## LOC106588477 (Adenylyl cyclase-associated protein) in Salmo salar

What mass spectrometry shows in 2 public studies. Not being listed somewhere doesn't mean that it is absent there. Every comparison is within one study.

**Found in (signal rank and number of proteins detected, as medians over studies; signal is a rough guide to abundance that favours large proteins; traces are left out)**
* cerebellum: #140 of 9300 (1 study)
* telencephalon: #180 of 9700 (1 study)
* optic tectum: #180 of 9400 (1 study)
* medulla oblongata: #180 of 9100 (1 study)
* pituitary gland: #200 of 9400 (1 study)
* skin mucus: #550 of 860 (1 study)